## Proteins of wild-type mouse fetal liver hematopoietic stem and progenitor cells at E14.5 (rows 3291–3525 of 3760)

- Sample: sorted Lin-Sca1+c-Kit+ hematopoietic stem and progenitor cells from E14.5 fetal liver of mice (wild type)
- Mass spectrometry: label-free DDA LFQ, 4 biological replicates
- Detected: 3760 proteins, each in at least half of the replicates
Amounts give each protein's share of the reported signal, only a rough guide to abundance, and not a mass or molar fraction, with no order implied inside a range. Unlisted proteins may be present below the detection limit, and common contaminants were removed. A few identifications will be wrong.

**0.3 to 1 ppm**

| Gene | Protein id | Protein |
| --- | --- | --- |
| Aadac | Q99PG0 | Arylacetamide deacetylase |
| Abcb7 | Q61102 | Iron-sulfur clusters transporter ABCB7, mitochondrial |
| Abcd3 | P55096 | ATP-binding cassette sub-family D member 3 |
| Abcg2 | Q7TMS5 | Broad substrate specificity ATP-binding cassette transporter ABCG2 |
| Abhd6 | Q8R2Y0 | Monoacylglycerol lipase ABHD6 |
| Aim2 | Q91VJ1 | Interferon-inducible protein AIM2 |
| Akt2 | Q60823 | RAC-beta serine/threonine-protein kinase |
| Alg10b | Q3UGP8 | Dol-P-Glc:Glc(2)Man(9)GlcNAc(2)-PP-Dol alpha-1,2-glucosyltransferase |
| Alg5 | Q9DB25 | Dolichyl-phosphate beta-glucosyltransferase |
| Alkbh8 | Q80Y20 | tRNA (carboxymethyluridine(34)-5-O)-methyltransferase ALKBH8 |
| Amacr | O09174 | Alpha-methylacyl-CoA racemase |
| Amdhd2 | Q8JZV7 | N-acetylglucosamine-6-phosphate deacetylase |
| Amfr | Q9R049 | E3 ubiquitin-protein ligase AMFR |
| Ano1 | Q8BHY3 | Anoctamin-1 |
| Arhgap18 | Q8K0Q5 | Rho GTPase-activating protein 18 |
| Arhgap30 | Q640N3 | Rho GTPase-activating protein 30 |
| Arhgef12 | Q8R4H2 | Rho guanine nucleotide exchange factor 12 |
| Arl2 | Q9D0J4 | ADP-ribosylation factor-like protein 2 |
| Arrb2 | Q91YI4 | Beta-arrestin-2 |
| Atp9b | P98195 | Probable phospholipid-transporting ATPase IIB |
| Atxn2 | O70305 | Ataxin-2 |
| Bag6 | Q9Z1R2 | Large proline-rich protein BAG6 |
| Bche | Q03311 | Cholinesterase |
| Bola1 | Q9D8S9 | BolA-like protein 1 |
| Brd3 | Q8K2F0 | Bromodomain-containing protein 3 |
| Brd7 | O88665 | Bromodomain-containing protein 7 |
| Bud31 | Q6PGH1 | Protein BUD31 homolog |
| Carhsp1 | Q9CR86 | Calcium-regulated heat stable protein 1 |
| Ccdc18 | Q640L5 | Coiled-coil domain-containing protein 18 |
| Ccdc86 | Q9JJ89 | Coiled-coil domain-containing protein 86 |
| Ccna2 | P51943 | Cyclin-A2 |
| Cd48 | P18181 | CD48 antigen |
| Cdh5 | P55284 | Cadherin-5 |
| Cdk9 | Q99J95 | Cyclin-dependent kinase 9 |
| Cdkn2aip | Q8BI72 | CDKN2A-interacting protein |
| Ces1 | Q8VCC2 | Liver carboxylesterase 1 |
| Cfdp1 | O88271 | Craniofacial development protein 1 |
| Chaf1a | Q9QWF0 | Chromatin assembly factor 1 subunit A |
| Coa6 | Q8BGD8 | Cytochrome c oxidase assembly factor 6 homolog |
| Commd2 | Q8BXC6 | COMM domain-containing protein 2 |
| Coq7 | P97478 | NADPH-dependent 3-demethoxyubiquinone 3-hydroxylase, mitochondrial |
| Cr1l | Q64735 | Complement component receptor 1-like protein |
| Creg1 | O88668 | Protein CREG1 |
| Ctdp1 | Q7TSG2 | RNA polymerase II subunit A C-terminal domain phosphatase |
| Cul2 | Q9D4H8 | Cullin-2 |
| Custos | Q3UY34 | Protein CUSTOS |
| Cux1 | P53564 | Homeobox protein cut-like 1 |
| Dctn4 | Q8CBY8 | Dynactin subunit 4 |
| Dctn5 | Q9QZB9 | Dynactin subunit 5 |
| Ddah2 | Q99LD8 | Putative hydrolase DDAH2 |
| Ddx20 | Q9JJY4 | Probable ATP-dependent RNA helicase DDX20 |
| Ddx55 | Q6ZPL9 | ATP-dependent RNA helicase DDX55 |
| Dok2 | O70469 | Docking protein 2 |
| Eed | Q921E6 | Polycomb protein EED |
| Eefsec | Q9JHW4 | Selenocysteine-specific elongation factor |
| Eif2ak4 | Q9QZ05 | eIF-2-alpha kinase GCN2 |
| Enoph1 | Q8BGB7 | Enolase-phosphatase E1 |
| Erbb2 | P70424 | Receptor tyrosine-protein kinase erbB-2 |
| Ermap | Q9JLN5 | Erythroid membrane-associated protein |
| Ermp1 | Q3UVK0 | Endoplasmic reticulum metallopeptidase 1 |
| Evl | P70429 | Ena/VASP-like protein |
| Exosc9 | Q9JHI7 | Exosome complex component RRP45 |
| Fanci | Q8K368 | Fanconi anemia group I protein homolog |
| Fkbp11 | Q9D1M7 | Peptidyl-prolyl cis-trans isomerase FKBP11 |
| Gaa | P70699 | Lysosomal alpha-glucosidase |
| Gatb | Q99JT1 | Glutamyl-tRNA(Gln) amidotransferase subunit B, mitochondrial |
| Gatd1 | Q8BFQ8 | Glutamine amidotransferase-like class 1 domain-containing protein 1 |
| Gmpr2 | Q99L27 | GMP reductase 2 |
| Gnpda2 | Q9CRC9 | Glucosamine-6-phosphate deaminase 2 |
| Golga2 | Q921M4 | Golgin subfamily A member 2 |
| Golga5 | Q9QYE6 | Golgin subfamily A member 5 |
| H2bu2/H2bc26/H2bc21 | Q9D2U9 | H2B.U histone 2 |
| Hdac6 | Q9Z2V5 | Protein deacetylase HDAC6 |
| Herc2 | Q4U2R1 | E3 ubiquitin-protein ligase HERC2 |
| Hint2 | Q9D0S9 | Adenosine 5'-monophosphoramidase HINT2 |
| Hmgn5 | Q9JL35 | High mobility group nucleosome-binding domain-containing protein 5 |
| Hook3 | Q8BUK6 | Protein Hook homolog 3 |
| Iftap | Q9CQI4 | Intraflagellar transport-associated protein |
| Inpp5d | Q9ES52 | Phosphatidylinositol 3,4,5-trisphosphate 5-phosphatase 1 |
| Iscu | Q9D7P6 | Iron-sulfur cluster assembly enzyme ISCU |
| Isy1 | Q69ZQ2 | Pre-mRNA-splicing factor ISY1 homolog |
| Itch | Q8C863 | E3 ubiquitin-protein ligase Itchy |
| Itgal | P24063 | Integrin alpha-L |
| Ivns1abp | Q920Q8 | Influenza virus NS1A-binding protein homolog |
| Iws1 | Q8C1D8 | Protein IWS1 homolog |
| Jak1 | P52332 | Tyrosine-protein kinase JAK1 |
| Kgd4 | Q9CQX8 | Alpha-ketoglutarate dehydrogenase component 4 |
| Kif20a | P97329 | Kinesin-like protein KIF20A |
| Kin | Q8K339 | DNA/RNA-binding protein KIN17 |
| Lgals3 | P16110 | Galectin-3 |
| Llph | Q9D945 | Protein LLP homolog |
| Lnpep | Q8C129 | Leucyl-cystinyl aminopeptidase |
| Lxn | P70202 | Latexin |
| Ly9 | Q01965 | T-lymphocyte surface antigen Ly-9 |
| Macf1 | Q9QXZ0 | Microtubule-actin cross-linking factor 1, isoforms 1/2/3/4 |
| Magt1 | Q9CQY5 | Dolichyl-diphosphooligosaccharide--protein glycosyltransferase subunit MAGT1 |
| Man1a2 | P39098 | Mannosyl-oligosaccharide 1,2-alpha-mannosidase IB |
| Map1s | Q8C052 | Microtubule-associated protein 1S |
| Mapre3 | Q6PER3 | Microtubule-associated protein RP/EB family member 3 |
| Max | P28574 | Protein max |
| Mbd2 | Q9Z2E1 | Methyl-CpG-binding domain protein 2 |
| Mbnl3 | Q8R003 | Muscleblind-like protein 3 |
| Mboat7 | Q8CHK3 | Membrane-bound acylglycerophosphatidylinositol O-acyltransferase MBOAT7 |
| Med27 | Q9DB40 | Mediator of RNA polymerase II transcription subunit 27 |
| Med8 | Q9D7W5 | Mediator of RNA polymerase II transcription subunit 8 |
| Memo1 | Q91VH6 | Protein MEMO1 |
| Mettl1 | Q9Z120 | tRNA (guanine-N(7)-)-methyltransferase |
| Mettl4 | Q3U034 | N(6)-adenine-specific methyltransferase METTL4 |
| Micall2 | Q3TN34 | MICAL-like protein 2 |
| Mlkl | Q9D2Y4 | Mixed lineage kinase domain-like protein |
| Mmaa | Q8C7H1 | Methylmalonic aciduria type A homolog, mitochondrial |
| Mrpl21 | Q9D1N9 | Large ribosomal subunit protein bL21m |
| Mrpl32 | Q9DCI9 | Large ribosomal subunit protein bL32m |
| Mrpl58 | Q8R035 | Large ribosomal subunit protein mL62 |
| Mrps18a | Q99N85 | Large ribosomal subunit protein mL66 |
| Mrps24 | Q9CQV5 | Small ribosomal subunit protein uS3m |
| Mrps34 | Q9JIK9 | Small ribosomal subunit protein mS34 |
| Msh3 | P13705 | DNA mismatch repair protein Msh3 |
| Mta3 | Q924K8 | Metastasis-associated protein MTA3 |
| Mtch1 | Q791T5 | Mitochondrial carrier homolog 1 |
| Mtmr3 | Q8K296 | Phosphatidylinositol-3,5-bisphosphate 3-phosphatase MTMR3 |
| Naa20 | P61600 | N-alpha-acetyltransferase 20 |
| Nckap1l | Q8K1X4 | Nck-associated protein 1-like |
| Ndufab1 | Q9CR21 | Acyl carrier protein, mitochondrial |
| Necap2 | Q9D1J1 | Adaptin ear-binding coat-associated protein 2 |
| Nfs1 | Q9Z1J3 | Cysteine desulfurase |
| Nfyc | P70353 | Nuclear transcription factor Y subunit gamma |
| Nid2 | O88322 | Nidogen-2 |
| Npepl1 | Q6NSR8 | Probable aminopeptidase NPEPL1 |
| Ntan1 | Q64311 | Protein N-terminal asparagine amidohydrolase |
| Nufip2 | Q5F2E7 | FMR1-interacting protein NUFIP2 |
| Nup88 | Q8CEC0 | Nuclear pore complex protein Nup88 |
| Osgep | Q8BWU5 | tRNA N6-adenosine threonylcarbamoyltransferase |
| P01864 | P01864 | Ig gamma-2A chain C region secreted form |
| P4ha1 | Q60715 | Prolyl 4-hydroxylase subunit alpha-1 |
| Pals2 | Q9JLB0 | Protein PALS2 |
| Pbk | Q9JJ78 | Lymphokine-activated killer T-cell-originated protein kinase |
| Pcnt | P48725 | Pericentrin |
| Pdcd2 | P46718 | Programmed cell death protein 2 |
| Pde12 | Q3TIU4 | 2',5'-phosphodiesterase 12 |
| Pdxp | P60487 | Chronophin |
| Pex1 | Q5BL07 | Peroxisomal ATPase PEX1 |
| Pgrmc2 | Q80UU9 | Membrane-associated progesterone receptor component 2 |
| Pigt | Q8BXQ2 | GPI-anchor transamidase component PIGT |
| Pik3c3 | Q6PF93 | Phosphatidylinositol 3-kinase catalytic subunit type 3 |
| Plekhb2 | Q9QZC7 | Pleckstrin homology domain-containing family B member 2 |
| Plk1 | Q07832 | Serine/threonine-protein kinase PLK1 |
| Pmf1 | Q9CPV5 | Polyamine-modulated factor 1 |
| Pola2 | P33611 | DNA polymerase alpha subunit B |
| Polr2g | P62488 | DNA-directed RNA polymerase II subunit RPB7 |
| Polr3f | Q921X6 | DNA-directed RNA polymerase III subunit RPC6 |
| Ppig | A2AR02 | Peptidyl-prolyl cis-trans isomerase G |
| Psmc3ip | O35047 | Homologous-pairing protein 2 homolog |
| Ptpn7 | Q8BUM3 | Tyrosine-protein phosphatase non-receptor type 7 |
| Pum1 | Q80U78 | Pumilio homolog 1 |
| Pus10 | Q9D3U0 | tRNA pseudouridine synthase Pus10 |
| Pwp1 | Q99LL5 | Periodic tryptophan protein 1 homolog |
| Rab38 | Q8QZZ8 | Ras-related protein Rab-38 |
| Rabl6 | Q5U3K5 | Rab-like protein 6 |
| Ranbp9 | P69566 | Ran-binding protein 9 |
| Rasa3 | Q60790 | Ras GTPase-activating protein 3 |
| Rassf2 | Q8BMS9 | Ras association domain-containing protein 2 |
| Rbm10 | Q99KG3 | RNA-binding protein 10 |
| Rbm38/Rbm24 | Q62176 | RNA-binding protein 38 |
| Rdh13 | Q8CEE7 | Retinol dehydrogenase 13 |
| Reep6 | Q9JM62 | Receptor expression-enhancing protein 6 |
| Rev1 | Q920Q2 | DNA repair protein REV1 |
| Rfk | Q8CFV9 | Riboflavin kinase |
| Rhot1 | Q8BG51 | Mitochondrial Rho GTPase 1 |
| Riox2 | Q8CD15 | Ribosomal oxygenase 2 |
| Ripk1 | Q60855 | Receptor-interacting serine/threonine-protein kinase 1 |
| Rnaseh2b | Q80ZV0 | Ribonuclease H2 subunit B |
| Rnf126 | Q91YL2 | E3 ubiquitin-protein ligase RNF126 |
| Rnf7 | Q9WTZ1 | RING-box protein 2 |
| Rwdd1 | Q9CQK7 | RWD domain-containing protein 1 |
| Sco2 | Q8VCL2 | Protein SCO2 homolog, mitochondrial |
| Scrib | Q80U72 | Protein scribble homolog |
| Scyl2 | Q8CFE4 | SCY1-like protein 2 |
| Sec16a | E9QAT4 | Protein transport protein Sec16A |
| Sec62 | Q8BU14 | Translocation protein SEC62 |
| Selenop | P70274 | Selenoprotein P |
| Shc1 | P98083 | SHC-transforming protein 1 |
| Sipa1 | P46062 | Signal-induced proliferation-associated protein 1 |
| Slc25a10 | Q9QZD8 | Mitochondrial dicarboxylate carrier |
| Slc27a3 | O88561 | Long-chain fatty acid transport protein 3 |
| Slc4a1 | P04919 | Band 3 anion transport protein |
| Spart | Q8R1X6 | Spartin |
| Spast | Q9QYY8 | Spastin |
| Sptlc1 | O35704 | Serine palmitoyltransferase 1 |
| Sptlc2 | P97363 | Serine palmitoyltransferase 2 |
| Srpra | Q9DBG7 | Signal recognition particle receptor subunit alpha |
| Srsf9 | Q9D0B0 | Serine/arginine-rich splicing factor 9 |
| Sugp1 | Q8CH02 | SURP and G-patch domain-containing protein 1 |
| Sun1 | Q9D666 | SUN domain-containing protein 1 |
| Supt4h1b/Supt4h1a | Q9Z199 | Transcription elongation factor SPT4-B |
| Surf6 | P70279 | Surfeit locus protein 6 |
| Tapt1 | Q4VBD2 | Transmembrane anterior posterior transformation protein 1 |
| Tbc1d5 | Q80XQ2 | TBC1 domain family member 5 |
| Tbl2 | Q9R099 | Transducin beta-like protein 2 |
| Tdrkh | Q80VL1 | Tudor and KH domain-containing protein |
| Thoc3 | Q8VE80 | THO complex subunit 3 |
| Tjp1 | P39447 | Tight junction protein 1 |
| Tle4 | Q62441 | Transducin-like enhancer protein 4 |
| Tmco1 | Q921L3 | Calcium load-activated calcium channel |
| Tmem209 | Q8BRG8 | Transmembrane protein 209 |
| Tmlhe | Q91ZE0 | Trimethyllysine dioxygenase, mitochondrial |
| Tp53rkb | Q99PW4 | EKC/KEOPS complex subunit Tp53rkb |
| Tradd | Q3U0V2 | Tumor necrosis factor receptor type 1-associated DEATH domain protein |
| Trim24 | Q64127 | Transcription intermediary factor 1-alpha |
| Trim27 | Q62158 | Zinc finger protein RFP |
| Trmt1l | A2RSY6 | tRNA (guanine(27)-N(2))-dimethyltransferase |
| Ube3b | Q9ES34 | Ubiquitin-protein ligase E3B |
| Ubfd1 | Q78JW9 | Ubiquitin domain-containing protein UBFD1 |
| Ubl4a | P21126 | Ubiquitin-like protein 4A |
| Ubr4 | A2AN08 | E3 ubiquitin-protein ligase UBR4 |
| Unc45a | Q99KD5 | Protein unc-45 homolog A |
| Usf2 | Q64705 | Upstream stimulatory factor 2 |
| Utp20 | Q5XG71 | Small subunit processome component 20 homolog |
| Utp23 | Q9CX11 | rRNA-processing protein UTP23 homolog |
| Vamp7 | P70280 | Vesicle-associated membrane protein 7 |
| Vars2 | Q3U2A8 | Valine--tRNA ligase, mitochondrial |
| Vav3 | Q9R0C8 | Guanine nucleotide exchange factor VAV3 |
| Virma | A2AIV2 | Protein virilizer homolog |
| Vps29 | Q9QZ88 | Vacuolar protein sorting-associated protein 29 |
| Vps51 | Q3UVL4 | Vacuolar protein sorting-associated protein 51 homolog |
| Wdhd1 | P59328 | WD repeat and HMG-box DNA-binding protein 1 |
| Wdr11 | Q8K1X1 | WD repeat-containing protein 11 |
| Xpo4 | Q9ESJ0 | Exportin-4 |
| Ythdc1 | E9Q5K9 | YTH domain-containing protein 1 |
| Ythdf3 | Q8BYK6 | YTH domain-containing family protein 3 |
| Zc3hav1 | Q3UPF5 | Zinc finger CCCH-type antiviral protein 1 |
| Zc3hav1l | Q8BFR1 | Zinc finger CCCH-type antiviral protein 1-like |
| Zdhhc20 | Q5Y5T1 | Palmitoyltransferase ZDHHC20 |
| Znf638 | Q61464 | Zinc finger protein 638 |
| Znrd2 | P56873 | Protein ZNRD2 |